## Polar metabolites in serum of pregnant mice at E14.5 after saline injection

Blood serum was taken from pregnant mice at embryonic day 14.5, two days after a control intraperitoneal injection of saline. The experiment also included mothers given polyI:C, a synthetic double-stranded RNA that mimics viral infection and is used to model maternal immune activation. Metabolites were measured by hydrophilic interaction chromatography and Orbitrap mass spectrometry against a library of chemical standards.

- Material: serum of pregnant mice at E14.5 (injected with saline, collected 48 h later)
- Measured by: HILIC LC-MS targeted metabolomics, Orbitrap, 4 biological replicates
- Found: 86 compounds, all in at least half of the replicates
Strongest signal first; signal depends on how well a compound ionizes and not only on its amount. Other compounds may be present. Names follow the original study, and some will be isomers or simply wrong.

Creatine; Betaine; CAR 2:0; Carnitine; Glutamine; Arginine; Lactic acid; Hypoxanthine; Citric acid; Proline; Histidine.
Glycerophosphocholine; Methionine sulfoxide; Taurine; Lysine; Palmitic acid; Alanine; Malic acid; Tryptophan; Nicotinamide; Threonine; Citrulline.
Valine; Thymine; CAR 4:0; Isoleucine; Leucine; Xanthine; CAR 3:0; Uric acid; Phosphocholine; Pantothenic acid; Ornithine.
Dimethylglycine; ADMA; Glutamic acid; Succinic acid; Methionine; Phenylalanine; Inosine; Pipecolic acid; Aspartic acid; Guanidoacetic acid; Phosphoenolpyruvic acid.
3-Hydroxybutyric acid; 3-Phosphoglyceric acid; CAR 5:0; Cytosine; Cytidine; Glutathione disulfide; Glucose; S-Adenosylmethionine; Uracil; Asparagine; Orotic acid.
Anserine; Carnosine; Homocitrulline; Argininosuccinic acid; Cystine; 2-Hydroxybutyric acid; Fructose 6-phosphate or Glucose 1-phosphate; N-alpha-Acetyllysine; Ribose 5-phosphate or Ribulose 5-phosphate or 3-Methyllysine; Kynurenine; Pseudouridine.
Glycerol 3-phosphate; Kynurenic acid; Hydroxyproline or 5-Aminolevulinic acid; Phosphoethanolamine; Xanthosine; N-Acetylphenylalanine; Cholic acid; Ribose 1-phosphate; Indole-3-acetic acid; Biotin; S-Adenosylhomocysteine.
Sedoheptulose 7-phosphate; Uridine; 5-Hydroxyindoleacetic acid; Allantoin; Quinolinic acid; Guanosine; Cystathionine; Phosphocreatine; 6-Phosphogluconic acid.

Creatine dominates the signal, followed by betaine, acetylcarnitine, carnitine and glutamine, and several short-chain acylcarnitines are among the stronger signals. Signal strength depends on how well each compound ionizes, so glucose appears far lower than its true blood concentration would suggest.